Title: Nicotinic acid adenine dinucleotide phosphate

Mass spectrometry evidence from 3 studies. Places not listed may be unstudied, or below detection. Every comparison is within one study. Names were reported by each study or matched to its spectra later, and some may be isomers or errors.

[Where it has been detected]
  liver (Danio rerio)	1 study
  extensor digitorum longus muscle (Mus musculus)	1 study
  soleus muscle (Mus musculus)	1 study
  fruit (Prunus armeniaca)	1 study